# MTCH2, Mitochondrial carrier homolog 2 in Homo sapiens (entries 1 to 279 of 1118)

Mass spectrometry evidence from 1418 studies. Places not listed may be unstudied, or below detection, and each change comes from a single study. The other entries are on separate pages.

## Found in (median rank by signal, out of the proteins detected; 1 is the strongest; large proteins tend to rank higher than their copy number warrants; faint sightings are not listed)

* sperm  #99 of 2600 (9 studies, middle half 38 to 140)
* NUGC-4 cells  #95 of 2300 (1 study)
* OV231 cells  #180 of 7200 (1 study)
* cultured adipocytes  #180 of 6000 (1 study)
* CaOV3 cells  #180 of 5000 (1 study)
* semen  #110 of 1800 (1 study)
* OVSAHO cells  #190 of 5000 (1 study)
* IMR-90 cells  #240 of 7500 (1 study)
* MKN45 cells  #150 of 2400 (1 study)
* jejunal enterocytes  #240 of 6200 (1 study)
* gastric tumor tissue  #120 of 1500 (1 study)
* PEO1 cells  #260 of 6300 (1 study)
* LGG275 astrocytoma cells  #240 of 5300 (1 study)
* hepatocytes  #210 of 3500 (7 studies, 89 to 510)
* KURAMOCHI cells  #260 of 5100 (1 study)
* temporal cortex  #260 of 4800 (2 studies, 230 to 280)
* organotypic epidermis  #310 of 6700 (1 study)
* Huh-7 Lunet cells  #200 of 2700 (1 study)
* hepatic stellate cells  #300 of 6400 (1 study)
* hepatocyte spheroids  #220 of 3200 (3 studies, 210 to 320)
* SU.86.86 cells  #360 of 7900 (1 study)
* microglia  #360 of 7200 (1 study)
* bile duct  #290 of 4600 (1 study)
* RH36 cells  #280 of 4300 (1 study)
* primary hepatocytes  #320 of 4900 (3 studies, 300 to 330)
* patient-derived tumoroids  #380 of 6600 (1 study)
* jejunal mucosa  #380 of 6400 (1 study)
* iPSC-derived neurons  #410 of 6900 (5 studies, 400 to 420)
* NIH:OVCAR-3 cells  #360 of 4900 (1 study)
* CA1 region of hippocampus  #380 of 5300 (1 study)
* Hep3B2.1-7 cells  #430 of 6600 (1 study)
* jejunal enteroids  #440 of 6700 (1 study)
* BT40 cells  #360 of 4600 (1 study)
* liver sinusoidal endothelial cells  #440 of 6800 (1 study)
* liver  #370 of 4700 (21 studies, middle half 280 to 580)
* Huh7 xenograft tumor (Homo sapiens with Mus musculus)  #380 of 4400 (1 study)
* valve interstitial cells  #500 of 7600 (1 study)
* entorhinal cortex  #400 of 4800 (1 study)
* KYSE-270 cells  #520 of 8300 (1 study)
* CHP-212 cells  #250 of 1900 (1 study)
* subcutaneous adipose tissue  #370 of 3900 (3 studies, 200 to 1200)
* C3A cells  #350 of 3400 (1 study)
* KCNR cells  #560 of 8700 (1 study)
* limbal epithelial stem cells  #390 of 4100 (1 study)
* SK-N-BE(2) cells (Homo sapiens with Human alphaherpesvirus 3)  #450 of 5600 (1 study)
* SW1463 cells  #560 of 8600 (1 study)
* liver spheroids  #370 of 3700 (2 studies, 200 to 540)
* occipital artery  #400 of 4200 (1 study)
* Mast97 cells  #580 of 8700 (1 study)
* iPSC-derived cardiomyocytes  #480 of 6000 (7 studies, 350 to 1100)
* TT cells  #560 of 8100 (1 study)
* iPSC-derived endothelial cells  #510 of 6700 (1 study)
* differentiated neural progenitor cells  #480 of 5900 (1 study)
* hippocampal graft (Homo sapiens with Mus musculus)  #550 of 7600 (1 study)
* iPSC-derived microglia  #440 of 4800 (4 studies, 370 to 1900)
* OVCAR-3 cells  #550 of 7300 (3 studies, 240 to 920)
* rectal cancer  #410 of 4000 (1 study)
* HepAD38 cells  #430 of 4400 (1 study)
* skin organoid epidermis  #540 of 7100 (1 study)
* LM3 cells  #470 of 5300 (1 study)
* temporal artery  #420 of 4200 (1 study)
* MAST109 cells  #620 of 8700 (1 study)
* HepaRG cells  #310 of 2200 (3 studies, 230 to 580)
* T47D cells  #410 of 3800 (7 studies, 260 to 1400)
* LNCaP cells  #480 of 5000 (8 studies, middle half 300 to 680)
* glioblastoma stem cells  #370 of 2900 (2 studies, 240 to 490)
* cardiac microtissue  #390 of 3300 (1 study)
* adipocytes  #420 of 3700 (2 studies, 320 to 520)
* RMG-1 cells  #350 of 2500 (1 study)
* iPSC-derived macrophages  #460 of 4500 (4 studies, 370 to 650)
* cultured cancer cells  #630 of 8300 (1 study)
* dentate gyrus  #480 of 4900 (1 study)
* NUGC cells  #330 of 2200 (1 study)
* enteroids  #560 of 6300 (1 study)
* liver metastasis  #590 of 7000 (1 study)
* SNU-423 cells  #570 of 6600 (1 study)
* induced hepatocytes  #540 of 5900 (1 study)
* HUVEC-CS cells  #540 of 5900 (1 study)
* OV81.2 cells  #600 of 7200 (1 study)
* SK-MEL-147 cells  #640 of 8000 (1 study)
* cerebral cortex  #540 of 5500 (5 studies, 260 to 1000)
* HEK293A cells  #480 of 4400 (1 study)
* glioma stem cells  #620 of 7000 (3 studies, 250 to 840)
* BLM cells  #650 of 7700 (1 study)
* GAMG cells  #620 of 7000 (2 studies, 540 to 700)
* H4 neuroglioma cells  #440 of 3500 (1 study)
* HFE145 cells  #370 of 2400 (1 study)
* WaGa cells (Homo sapiens with Merkel cell polyomavirus)  #480 of 4200 (1 study)
* proximal tubular epithelial cells  #600 of 6400 (1 study)
* BE(2)-C cells  #650 of 7400 (1 study)
* UPMM3 cells  #430 of 3200 (1 study)
* SU-DIPGXIII cells  #390 of 2600 (1 study)
* HepG2 cells  #590 of 6000 (20 studies, middle half 400 to 850)
* A673 cells  #580 of 5900 (2 studies, 400 to 770)
* UPMD2 cells  #430 of 3200 (1 study)
* pancreatic cancer cell lines  #450 of 3500 (1 study)
* 22Rv1 cells  #540 of 5100 (9 studies, middle half 510 to 870)
* induced neurons  #590 of 5900 (5 studies, 230 to 830)
* UPMM2 cells  #420 of 3000 (1 study)
* HFF-1 cells (Homo sapiens with Human betaherpesvirus 5)  #550 of 5100 (1 study)
* HEK293T cells (Homo sapiens with Severe acute respiratory syndrome coronavirus 2)  #560 of 5200 (1 study)
* EA.hy926 cells  #690 of 7900 (2 studies, 480 to 900)
* Huh1 cells  #600 of 5900 (2 studies, 570 to 620)
* colon goblet cells  #640 of 6800 (1 study)
* diffuse intrinsic pontine glioma cells  #410 of 2600 (1 study)
* hippocampus  #520 of 4100 (4 studies, 330 to 1200)
* interventricular septum  #590 of 5400 (1 study)
* macrophages  #490 of 3600 (2 studies, 180 to 790)
* prostate cancer cells  #680 of 7100 (3 studies, 420 to 1200)
* heart  #480 of 3500 (4 studies, 420 to 850)
* amniotic fluid cells  #430 of 2700 (1 study)
* kidney endothelial cells  #760 of 8500 (1 study)
* K029A cells  #670 of 6600 (1 study)
* Kasumi-1 cells  #590 of 5200 (2 studies, 580 to 610)
* cardiac endothelial cells  #750 of 8400 (1 study)
* prostate cancer organoids  #700 of 7100 (1 study)
* parietal cortex  #500 of 3700 (1 study)
* premotor cortex  #500 of 3700 (1 study)
* CuFi-5 cells  #500 of 3700 (1 study)
* pancreatic ductal adenocarcinoma xenograft (Homo sapiens with Mus musculus)  #440 of 2800 (1 study)
* kidney  #450 of 3000 (9 studies, middle half 420 to 620)
* ES-2 cells  #580 of 4800 (1 study)
* left ventricle  #590 of 5000 (5 studies, 410 to 900)
* germinal vesicle oocytes  #650 of 6000 (1 study)
* occipital cortex  #520 of 3800 (1 study)
* H1299 cells  #720 of 7300 (3 studies, 640 to 1300)
* Huh7 cells  #700 of 6900 (13 studies, middle half 580 to 1400)
* thoracic aorta  #700 of 6800 (1 study)
* iPSC-derived dopaminergic neurons  #800 of 8800 (1 study)
* differentiated neurons  #480 of 3200 (1 study)
* adrenal gland  #680 of 6300 (3 studies, 560 to 730)
* peripheral blood leukocytes  #550 of 4100 (1 study)
* craniopharyngioma  #520 of 3600 (1 study)
* QBI-293 cells  #720 of 7000 (1 study)
* tumor pericytes  #650 of 5600 (1 study)
* COR-L24 cells  #800 of 8500 (1 study)
* brown adipocytes  #480 of 3100 (1 study)
* kidney cortex  #600 of 4600 (2 studies, 420 to 770)
* brainstem  #550 of 4000 (1 study)
* HSMM-C3 cells  #560 of 4100 (1 study)
* DKFZ-BT40 cells  #660 of 5600 (1 study)
* Purkinje cells  #510 of 3400 (1 study)
* SK-N-BE(2) cells  #720 of 6600 (2 studies, 420 to 1000)
* lung endothelial cells  #820 of 8500 (1 study)
* SK-HEP-1 cells  #530 of 3600 (1 study)
* 2-cell embryo  #700 of 6100 (1 study)
* colorectal adenoma  #640 of 5200 (2 studies, 560 to 730)
* colorectal cancer organoids  #610 of 4600 (4 studies, 400 to 3600)
* Huh7 cells (Homo sapiens with Dengue virus)  #380 of 1800 (1 study)
* SK-N-BE(2)-C cells  #620 of 4700 (1 study)
* IGROV1 cells  #650 of 5200 (1 study)
* endothelial colony forming cells  #830 of 8300 (1 study)
* SW620 cells  #650 of 5000 (6 studies, 260 to 1900)
* visceral adipose tissue  #440 of 2400 (2 studies, 420 to 470)
* U-87 MG cells  #660 of 5200 (4 studies, 460 to 820)
* neuroblastoma cells  #480 of 2700 (2 studies, 250 to 700)
* RD cells  #810 of 7700 (2 studies, 470 to 1100)
* kidney tubules  #650 of 5000 (1 study)
* acute myeloid leukemia cells  #600 of 4300 (1 study)
* OE19 cells  #530 of 3200 (1 study)
* right ventricle myocardium  #480 of 2600 (1 study)
* intestinal epithelial cell monolayers  #690 of 5500 (1 study)
* A549 cells (Homo sapiens with Influenza B virus)  #680 of 5300 (1 study)
* peripheral blood AML blasts  #690 of 5500 (1 study)
* KM12SM cells  #760 of 6700 (1 study)
* 92-1 cells  #500 of 2900 (1 study)
* iPSC-derived astrocytes  #770 of 6800 (4 studies, 240 to 1600)
* hESC-derived organoids  #790 of 7200 (1 study)
* U251 cells  #690 of 5400 (3 studies, 510 to 950)
* blastocyst  #710 of 5800 (1 study)
* muscle-tendon tissue  #510 of 3000 (1 study)
* brain  #640 of 4700 (5 studies, 380 to 800)
* A431 cells  #740 of 6200 (4 studies, 520 to 1000)
* THP-1 cells (Homo sapiens with Mycobacterium marinum)  #520 of 3100 (1 study)
* B cells  #660 of 4900 (2 studies, 79 to 1200)
* MM6 cells  #730 of 5900 (1 study)
* NCI-H23 cells  #700 of 5400 (2 studies, 310 to 1100)
* lung adenocarcinoma cells  #720 of 5600 (3 studies, 540 to 3200)
* A2780 cells  #820 of 7300 (3 studies, 450 to 1700)
* colon mucosa  #590 of 3700 (4 studies, 470 to 1100)
* D283 Med cells  #940 of 9600 (1 study)
* monocytes (Homo sapiens with Zika virus)  #510 of 2800 (1 study)
* Merkel cell carcinoma xenograft tumor (Homo sapiens with Mus musculus)  #1000 of 11000 (1 study)
* H4 cells  #690 of 5100 (1 study)
* hepatocyte-like cells  #560 of 3300 (1 study)
* cortical organoids  #680 of 4900 (4 studies, 460 to 2100)
* neurons  #740 of 5800 (1 study)
* VCaP cells  #770 of 6300 (2 studies, 690 to 860)
* telencephalic organoids  #750 of 5900 (1 study)
* brain endothelial cells  #900 of 8500 (1 study)
* MKN cells  #460 of 2200 (1 study)
* Huh7 cells (Homo sapiens with Poliovirus)  #420 of 1800 (1 study)
* Tig120 fibroblasts  #580 of 3500 (1 study)
* KG-1 cells  #770 of 6000 (1 study)
* KM12C cells  #820 of 6800 (1 study)
* MDA-MB-415 cells  #640 of 4000 (1 study)
* Hs 766T cells  #520 of 2700 (1 study)
* patient-derived glioblastoma cells  #640 of 4100 (1 study)
* Caco-2 cells  #700 of 4900 (6 studies, 220 to 3800)
* substantia nigra  #570 of 3200 (4 studies, 320 to 860)
* MKL-1 cells (Homo sapiens with Merkel cell polyomavirus)  #630 of 3900 (1 study)
* pericytes  #820 of 6500 (1 study)
* right atrial appendage  #640 of 3900 (1 study)
* synovial fibroblasts  #790 of 6000 (1 study)
* liver endothelial cells  #940 of 8400 (1 study)
* CD4+ T cells  #900 of 7700 (3 studies, 290 to 1300)
* bronchoalveolar lavage fluid  #700 of 4600 (1 study)
* blood outgrowth endothelial cells  #940 of 8300 (1 study)
* transplanted colon organoids  #710 of 4700 (1 study)
* SH-SY5Y cells  #870 of 7100 (15 studies, middle half 730 to 1400)
* LNCaP AI cells  #850 of 6700 (1 study)
* perirhinal cortex  #730 of 4900 (1 study)
* NCI-H1975 cells  #770 of 5500 (2 studies, 480 to 1100)
* BT-474 cells  #910 of 7700 (2 studies, 810 to 1000)
* ABC-1 cells  #600 of 3300 (1 study)
* left ventricle myocardium  #550 of 2700 (2 studies, 510 to 590)
* HT-29 cells  #890 of 7100 (6 studies, 200 to 4300)
* SK-MEL-28 cells  #880 of 7000 (2 studies, 530 to 1200)
* MDA-MB-435 cells  #470 of 2000 (1 study)
* SW480 and SW620 cells  #640 of 3700 (1 study)
* pheochromocytoma cells  #640 of 3600 (1 study)
* ReN-derived astrocytes  #510 of 2300 (1 study)
* SK-OV-3 cells  #700 of 4400 (4 studies, 410 to 1400)
* A549 cells (Homo sapiens with Influenza A virus)  #890 of 7100 (4 studies, 710 to 1700)
* temporal lobe  #650 of 3800 (1 study)
* brain parenchyma  #250 of 570 (1 study)
* Calu-3 cells  #920 of 7400 (2 studies, 810 to 1000)
* lentoid bodies  #1000 of 8700 (1 study)
* DKFZ-BT66 cells  #810 of 5700 (1 study)
* air-liquid interface bronchial epithelial cultures (Homo sapiens with Rhinovirus C)  #470 of 1900 (1 study)
* LS180 cells  #1100 of 11000 (1 study)
* skeletal muscle myotubes  #630 of 3400 (2 studies)
* colon organoids  #790 of 5400 (2 studies, 590 to 990)
* Mono-Mac-6 cells  #830 of 6000 (1 study)
* JHOC-5 cells  #890 of 6900 (2 studies, 540 to 1200)
* HBLAK cells  #530 of 2400 (1 study)
* high-grade glioma  #630 of 3500 (2 studies, 610 to 660)
* PL45 cells  #540 of 2500 (1 study)
* pancreatic tumor epithelium  #610 of 3200 (1 study)
* double-positive cells  #820 of 5800 (1 study)
* NCI-H660 cells  #1100 of 9500 (1 study)
* bone marrow mesenchymal stromal cells  #750 of 4800 (2 studies, 640 to 870)
* leukemic stem/progenitor cells  #960 of 7800 (1 study)
* medulloblastoma tumor  #990 of 8300 (1 study)
* iPSC-derived myoblasts  #820 of 5700 (1 study)
* ML-2 cells  #830 of 5800 (1 study)
* peripheral blood leukemia cells  #820 of 5600 (3 studies, 690 to 900)
* olfactory bulb  #600 of 3000 (2 studies, 590 to 610)
* N/TERT-1 keratinocytes  #910 of 6900 (1 study)
* induced pluripotent stem cells  #930 of 7200 (19 studies, middle half 870 to 1200)
* MEG-01 cells  #940 of 7300 (2 studies, 700 to 1200)
* pancreas  #740 of 4500 (5 studies, 590 to 990)
* chronic lymphocytic leukemia cells  #680 of 3800 (3 studies, 510 to 2100)
* HCT-15 cells  #810 of 5400 (1 study)
* A549-ACE2 cells (Homo sapiens with Severe acute respiratory syndrome-related coronavirus)  #840 of 5700 (1 study)
* gingival fibroblasts (Homo sapiens with Human alphaherpesvirus 1)  #800 of 5200 (1 study)
* CD4+ CAR-T cells  #800 of 5100 (1 study)
* EGI-1 cells  #850 of 5800 (1 study)
* bone marrow  #700 of 3800 (2 studies, 590 to 800)
* gastric cancer cell lines  #970 of 7500 (1 study)
* ovarian tumor  #960 of 7300 (3 studies, 620 to 1200)
* heart left ventricle  #740 of 4300 (4 studies, 310 to 1000)
* kidney tubular epithelial cells  #1100 of 9200 (1 study)
* monocyte-derived macrophages  #740 of 4300 (9 studies, middle half 470 to 790)
* 2102Ep cells  #640 of 3200 (1 study)
* prostate tumor xenograft  #440 of 1500 (1 study)
* placenta barrier model  #950 of 7000 (1 study)
* soleus muscle  #780 of 4700 (2 studies, 690 to 870)
* SKM-1 cells  #890 of 6000 (1 study)
* HD-MB03 cells  #750 of 4300 (2 studies, 650 to 860)
* PeTa cells  #690 of 3700 (1 study)
* aortic endothelial cells  #1100 of 8600 (1 study)
* motor cortex  #640 of 3000 (1 study)
* left atrium  #840 of 5300 (1 study)
* A375 cells  #900 of 6000 (13 studies, middle half 660 to 1300)
* cardiac organoids  #840 of 5200 (2 studies, 590 to 1100)
* triple-negative breast cancer cells  #550 of 2300 (1 study)
* HPAF-II cells  #600 of 2700 (3 studies, 410 to 660)
* skin tumor  #940 of 6500 (1 study)